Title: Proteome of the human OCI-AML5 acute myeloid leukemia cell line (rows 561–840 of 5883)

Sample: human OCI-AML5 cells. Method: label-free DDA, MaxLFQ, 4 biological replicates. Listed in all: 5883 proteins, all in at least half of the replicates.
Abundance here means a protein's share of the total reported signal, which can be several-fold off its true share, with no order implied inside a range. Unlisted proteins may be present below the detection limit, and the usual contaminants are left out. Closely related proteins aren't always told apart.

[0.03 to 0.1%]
- ACADVL (Very long-chain specific acyl-CoA dehydrogenase, mitochondrial)
- ADH5 (Alcohol dehydrogenase class-3)
- ADSS2 (Adenylosuccinate synthetase isozyme 2)
- AIFM1 (Apoptosis-inducing factor 1, mitochondrial)
- AKR1B1 (Aldo-keto reductase family 1 member B1)
- ANXA11 (Annexin A11)
- APEH (Acylamino-acid-releasing enzyme)
- API5 (Apoptosis inhibitor 5)
- ARHGEF1 (Rho guanine nucleotide exchange factor 1)
- ATAD3A (ATPase family AAA domain-containing protein 3A)
- ATP5PO (ATP synthase peripheral stalk subunit OSCP, mitochondrial)
- ATP6V1B2 (V-type proton ATPase subunit B, brain isoform)
- B2M (Beta-2-microglobulin)
- B4DLN1 (Mitochondrial dicarboxylate carrier)
- BUB3 (Mitotic checkpoint protein BUB3)
- CAPZA2 (F-actin-capping protein subunit alpha-2)
- CHORDC1 (Cysteine and histidine-rich domain-containing protein 1)
- CNDP2 (Cytosolic non-specific dipeptidase)
- COPB2 (Coatomer subunit beta')
- COPG1 (Coatomer subunit gamma-1)
- CPT1A (Carnitine O-palmitoyltransferase 1, liver isoform)
- CTPS1 (CTP synthase 1)
- DBI (Acyl-CoA-binding protein)
- DDX46 (Probable ATP-dependent RNA helicase DDX46)
- DLD (Dihydrolipoyl dehydrogenase, mitochondrial)
- DNAJC8 (DnaJ homolog subfamily C member 8)
- DOCK8 (Dedicator of cytokinesis protein 8)
- DPP3 (Dipeptidyl peptidase 3)
- EIF3H (Eukaryotic translation initiation factor 3 subunit H)
- EIF3M (Eukaryotic translation initiation factor 3 subunit M)
- ELMO1 (Engulfment and cell motility protein 1)
- ERP44 (Endoplasmic reticulum resident protein 44)
- ESYT2 (Extended synaptotagmin-2)
- FAU (Ubiquitin-like FUBI-ribosomal protein eS30 fusion protein)
- FERMT3 (Fermitin family homolog 3)
- G6PD (Glucose-6-phosphate 1-dehydrogenase)
- GLOD4 (Glyoxalase domain-containing protein 4)
- GLRX3 (Glutaredoxin-3)
- GOT2 (Aspartate aminotransferase, mitochondrial)
- GRB2 (Growth factor receptor-bound protein 2)
- GRK2 (Beta-adrenergic receptor kinase 1)
- HADH (Hydroxyacyl-coenzyme A dehydrogenase, mitochondrial)
- HINT1 (Adenosine 5'-monophosphoramidase HINT1)
- HK2 (Hexokinase-2)
- HNRNPUL2 (Heterogeneous nuclear ribonucleoprotein U-like protein 2)
- HSD17B10 (3-hydroxyacyl-CoA dehydrogenase type-2)
- HSD17B4 (Peroxisomal multifunctional enzyme type 2)
- HSP90AB2P (Putative heat shock protein HSP 90-beta 2)
- IDH1 (Isocitrate dehydrogenase [NADP] cytoplasmic)
- IDH3A (Isocitrate dehydrogenase [NAD] subunit alpha, mitochondrial)
- IPO7 (Importin-7)
- LARP1 (La-related protein 1)
- MACF1 (Microtubule actin crosslinking factor 1)
- MAP4 (Microtubule-associated protein)
- MAPRE1 (Microtubule-associated protein RP/EB family member 1)
- MICAL1 ([F-actin]-monooxygenase MICAL1)
- MNDA (Myeloid cell nuclear differentiation antigen)
- MTA2 (Metastasis-associated protein MTA2)
- MTREX (Exosome RNA helicase MTR4)
- MYL12A (Myosin regulatory light chain 12A)
- MYO1F (Unconventional myosin-If)
- NACA (Nascent polypeptide-associated complex subunit alpha, muscle-specific form)
- NAT10 (RNA cytidine acetyltransferase)
- NOLC1 (Nucleolar and coiled-body phosphoprotein 1)
- NOP2 (28S rRNA (cytosine(4447)-C(5))-methyltransferase)
- NSUN2 (RNA cytosine C(5)-methyltransferase NSUN2)
- PDS5A (Sister chromatid cohesion protein PDS5 homolog A)
- PDS5B (Sister chromatid cohesion protein PDS5 homolog B)
- PLEK (Pleckstrin)
- PPM1G (Protein phosphatase 1G)
- PRMT1 (Protein arginine N-methyltransferase 1)
- PSMB1 (Proteasome subunit beta type-1)
- PSMB8 (Proteasome subunit beta type-8)
- PSMC1 (26S proteasome regulatory subunit 4)
- PSMC3 (26S proteasome regulatory subunit 6A)
- PSMC6 (26S proteasome regulatory subunit 10B)
- PSMD6 (26S proteasome non-ATPase regulatory subunit 6)
- PSPC1 (Paraspeckle component 1)
- PTK2B (Protein-tyrosine kinase 2-beta)
- PUF60 (Poly(U)-binding-splicing factor PUF60)
- PYCARD (Apoptosis-associated speck-like protein containing a CARD)
- RAB11A (Ras-related protein Rab-11A)
- RAB1A (Ras-related protein Rab-1A)
- RAP1B/RAP1BL (Ras-related protein Rap-1b)
- RCC1 (Regulator of chromosome condensation)
- RPS24 (Small ribosomal subunit protein eS24)
- RPS28 (Small ribosomal subunit protein eS28)
- RRBP1 (Ribosome-binding protein 1)
- RRP12 (RRP12-like protein)
- RTCB (RNA-splicing ligase RtcB homolog)
- S100A11 (Protein S100-A11)
- SEPTIN7 (Septin-7)
- SKP1 (S-phase kinase-associated protein 1)
- SLC25A5 (ADP/ATP translocase 2)
- SLC3A2 (Amino acid transporter heavy chain SLC3A2)
- SMARCA5 (SWI/SNF-related matrix-associated actin-dependent regulator of chromatin subfamily A member 5)
- SMARCC1 (SWI/SNF complex subunit SMARCC1)
- SMC2 (Structural maintenance of chromosomes protein 2)
- SNRPA (U1 small nuclear ribonucleoprotein A)
- SNU13 (NHP2-like protein 1)
- SRP14 (Signal recognition particle 14 kDa protein)
- SRP9 (Signal recognition particle 9 kDa protein)
- SWAP70 (Switch-associated protein 70)
- TBRG4 (FAST kinase domain-containing protein 4)
- TPM4 (Tropomyosin alpha-4 chain)
- TRIM25 (E3 ubiquitin/ISG15 ligase TRIM25)
- TUBB6 (Tubulin beta-6 chain)
- UBAP2L (Ubiquitin-associated protein 2-like)
- UBE2I (SUMO-conjugating enzyme UBC9)
- UBR4 (E3 ubiquitin-protein ligase UBR4)
- UGP2 (UTP--glucose-1-phosphate uridylyltransferase)
- UQCRFS1/UQCRFS1P1 (Cytochrome b-c1 complex subunit Rieske, mitochondrial)
- USP5 (Ubiquitin carboxyl-terminal hydrolase 5)
- USP7 (Ubiquitin carboxyl-terminal hydrolase 7)
- VAPA (Vesicle-associated membrane protein-associated protein A)
- XPNPEP1 (Xaa-Pro aminopeptidase 1)
- ZC3HAV1 (Zinc finger CCCH-type antiviral protein 1)

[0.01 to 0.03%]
- ABCB10 (ATP-binding cassette sub-family B member 10, mitochondrial)
- ABCF1 (ATP-binding cassette sub-family F member 1)
- ABCF2 (ATP-binding cassette sub-family F member 2)
- ABRACL (Costars family protein ABRACL)
- ACAA2 (3-ketoacyl-CoA thiolase, mitochondrial)
- ACADM (Medium-chain specific acyl-CoA dehydrogenase, mitochondrial)
- ADK (Adenosine kinase)
- ADSL (Adenylosuccinate lyase)
- AGPS (Alkyldihydroxyacetonephosphate synthase, peroxisomal)
- AIMP2 (Aminoacyl tRNA synthase complex-interacting multifunctional protein 2)
- ANP32E (Acidic leucine-rich nuclear phosphoprotein 32 family member E)
- ARCN1 (Coatomer subunit delta)
- ARHGAP1 (Rho GTPase-activating protein 1)
- ARHGAP17 (Rho GTPase-activating protein 17)
- ATL3 (Atlastin-3)
- ATP5F1C (ATP synthase F(1) complex subunit gamma, mitochondrial)
- ATP5F1D (ATP synthase F(1) complex subunit delta, mitochondrial)
- BCAP31 (B-cell receptor-associated protein 31)
- BID (BH3-interacting domain death agonist)
- BOLA2 (BolA-like protein 2)
- BSG (Basigin)
- BZW1 (eIF5-mimic protein 2)
- BZW2 (eIF5-mimic protein 1)
- CAPN1 (Calpain-1 catalytic subunit)
- CBX5 (Chromobox protein homolog 5)
- CDC5L (Cell division cycle 5-like protein)
- CDK1 (Cyclin-dependent kinase 1)
- CHCHD3 (MICOS complex subunit MIC19)
- CLINT1 (Clathrin interactor 1)
- CLTA (Clathrin light chain A)
- CLUH (Clustered mitochondria protein homolog)
- COTL1 (Coactosin-like protein)
- COX5B (Cytochrome c oxidase subunit 5B, mitochondrial)
- CPSF6 (Cleavage and polyadenylation specificity factor subunit 6)
- CSTB (Cystatin-B)
- CTSC (Dipeptidyl peptidase 1)
- CTSZ (Cathepsin Z)
- CYC1 (Cytochrome c1, heme protein, mitochondrial)
- DBNL (Drebrin-like protein)
- DDX18 (ATP-dependent RNA helicase DDX18)
- DDX39A (ATP-dependent RNA helicase DDX39A)
- DDX6 (Probable ATP-dependent RNA helicase DDX6)
- DHX30 (ATP-dependent RNA helicase DHX30)
- DKC1 (H/ACA ribonucleoprotein complex subunit DKC1)
- DNAJA2 (DnaJ homolog subfamily A member 2)
- DNAJC7 (DnaJ homolog subfamily C member 7)
- DNM1L (Dynamin-1-like protein)
- ECPAS (Proteasome adapter and scaffold protein ECM29)
- EEA1 (Early endosome antigen 1)
- EFHD2 (EF-hand domain-containing protein D2)
- EIF1 (Eukaryotic translation initiation factor 1)
- EIF4G2 (Eukaryotic translation initiation factor 4 gamma 2)
- EPB41L3 (Band 4.1-like protein 3)
- ERLIN2 (Erlin-2)
- ESD (S-formylglutathione hydrolase)
- ETFB (Electron transfer flavoprotein subunit beta)
- EXOSC10 (Exosome complex component 10)
- FARSA (Phenylalanine--tRNA ligase alpha subunit)
- FKBP3 (Peptidyl-prolyl cis-trans isomerase FKBP3)
- FLII (Protein flightless-1 homolog)
- FMNL1 (Formin-like protein 1)
- GATD3 (Glutamine amidotransferase-like class 1 domain-containing protein 3, mitochondrial)
- GET3 (ATPase GET3)
- GPX1 (Glutathione peroxidase 1)
- GRPEL1 (GrpE protein homolog 1, mitochondrial)
- GSR (Glutathione reductase, mitochondrial)
- H2AC21 (Histone H2A type 2-B)
- H3C1 (Histone H3.1)
- HADHB (Trifunctional enzyme subunit beta, mitochondrial)
- HCFC1 (Host cell factor 1)
- HEATR1 (HEAT repeat-containing protein 1)
- HMGN3 (High mobility group nucleosome-binding domain-containing protein 3)
- HNRNPH3 (Heterogeneous nuclear ribonucleoprotein H3)
- HNRNPUL1 (Heterogeneous nuclear ribonucleoprotein U-like protein 1)
- HPRT1 (Hypoxanthine-guanine phosphoribosyltransferase)
- HSPA4L (Heat shock 70 kDa protein 4L)
- IARS2 (Isoleucine--tRNA ligase, mitochondrial)
- IRF2BP2 (Interferon regulatory factor 2-binding protein 2)
- LBR (Delta(14)-sterol reductase LBR)
- LETM1 (Mitochondrial proton/calcium exchanger protein)
- LMAN2 (Vesicular integral-membrane protein VIP36)
- LRPAP1 (Alpha-2-macroglobulin receptor-associated protein)
- LTA4H (Leukotriene A-4 hydrolase)
- LYZ (Lysozyme C)
- MAPK1 (Mitogen-activated protein kinase 1)
- MSH6 (DNA mismatch repair protein Msh6)
- MT-CO2 (Cytochrome c oxidase subunit 2)
- MTPN (Myotrophin)
- NAP1L4 (Nucleosome assembly protein 1-like 4)
- NDUFS1 (NADH-ubiquinone oxidoreductase 75 kDa subunit, mitochondrial)
- NDUFS3 (NADH dehydrogenase [ubiquinone] iron-sulfur protein 3, mitochondrial)
- NPEPPS (Puromycin-sensitive aminopeptidase)
- NUCB2 (Nucleobindin-2)
- NUDT5 (ADP-sugar pyrophosphatase)
- NUP205 (Nuclear pore complex protein Nup205)
- NUP50 (Nuclear pore complex protein Nup50)
- NUP98 (Nuclear pore complex protein Nup98-Nup96)
- PABPN1/BCL2L2 (Polyadenylate-binding protein 2)
- PDCD11 (Protein RRP5 homolog)
- PNN (Pinin)
- POLR2A (DNA-directed RNA polymerase II subunit RPB1)
- PPA2 (Inorganic pyrophosphatase 2, mitochondrial)
- PPP2CA (Serine/threonine-protein phosphatase 2A catalytic subunit alpha isoform)
- PPT1 (Palmitoyl-protein thioesterase 1)
- PRDX4 (Peroxiredoxin-4)
- PREP (Prolyl endopeptidase)
- PRPF6 (Pre-mRNA-processing factor 6)
- PSAT1 (Phosphoserine aminotransferase)
- PSMA2 (Proteasome subunit alpha type-2)
- PSMC2 (26S proteasome regulatory subunit 7)
- PSMD12 (26S proteasome non-ATPase regulatory subunit 12)
- PSME2 (Proteasome activator complex subunit 2)
- RAB14 (Ras-related protein Rab-14)
- RALY (RNA-binding protein Raly)
- RAVER1 (Ribonucleoprotein PTB-binding 1)
- RBM25 (RNA-binding protein 25)
- RBM39 (RNA-binding protein 39)
- RPL22 (Large ribosomal subunit protein eL22)
- RPL29 (Large ribosomal subunit protein eL29)
- RPL36 (Large ribosomal subunit protein eL36)
- RPL36AL (Ribosomal protein eL42-like)
- RPS29 (Small ribosomal subunit protein uS14)
- RRM1 (Ribonucleoside-diphosphate reductase large subunit)
- SAE1 (SUMO-activating enzyme subunit 1)
- SAFB (Scaffold attachment factor B1)
- SF1 (Splicing factor 1)
- SH3BGRL (Adapter SH3BGRL)
- SLIRP (SRA stem-loop-interacting RNA-binding protein, mitochondrial)
- SMARCC2 (SWI/SNF complex subunit SMARCC2)
- SMCHD1 (Structural maintenance of chromosomes flexible hinge domain-containing protein 1)
- SNRPD3 (Small nuclear ribonucleoprotein Sm D3)
- SOD2 (Superoxide dismutase [Mn], mitochondrial)
- SON (Protein SON)
- SQOR (Sulfide:quinone oxidoreductase, mitochondrial)
- SRM (Spermidine synthase)
- STING1 (Stimulator of interferon genes protein)
- SUB1 (Activated RNA polymerase II transcriptional coactivator p15)
- SUMO2 (Small ubiquitin-related modifier 2)
- SUN2 (SUN domain-containing protein 2)
- SYK (Tyrosine-protein kinase SYK)
- TCEA1 (Transcription elongation factor A protein 1)
- TCERG1 (Transcription elongation regulator 1)
- TCOF1 (Treacle protein)
- TFRC (Transferrin receptor protein 1)
- THOP1 (Thimet oligopeptidase)
- TIMM44 (Mitochondrial import inner membrane translocase subunit TIM44)
- TOMM70 (Mitochondrial import receptor subunit TOM70)
- TOP2A (DNA topoisomerase 2-alpha)
- TRIM16 (Tripartite motif-containing protein 16)
- TSN (Translin)
- TWF2 (Twinfilin-2)
- U2AF1 (Splicing factor U2AF 35 kDa subunit)
- U2SURP (U2 snRNP-associated SURP motif-containing protein)
- UBE2V1 (Ubiquitin-conjugating enzyme E2 variant 1)
- UCHL5 (Ubiquitin carboxyl-terminal hydrolase)
- UHRF1 (E3 ubiquitin-protein ligase UHRF1)
- UQCRH (Cytochrome b-c1 complex subunit 6, mitochondrial)
- USP14 (Ubiquitin carboxyl-terminal hydrolase 14)
- VASP (Vasodilator-stimulated phosphoprotein)
- VRK1 (Serine/threonine-protein kinase VRK1)
- XRN2 (5'-3' exoribonuclease 2)
- YWHAH (14-3-3 protein eta)
- ZNF207 (BUB3-interacting and GLEBS motif-containing protein ZNF207)